## Chlorocebus sabaeus WDR18 WD repeat domain 18

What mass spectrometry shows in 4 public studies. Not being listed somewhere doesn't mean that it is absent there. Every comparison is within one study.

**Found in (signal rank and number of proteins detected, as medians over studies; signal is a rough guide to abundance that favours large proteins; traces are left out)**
- COS-7 cells; no. 1800 of 7900 (1 study)
- Vero E6 cells (Chlorocebus sabaeus with Severe acute respiratory syndrome coronavirus 2); no. 2300 of 4400 (3 studies, 2300 to 2700)
- Vero E6 cells; no. 2600 of 5100 (2 studies, 2400 to 2900)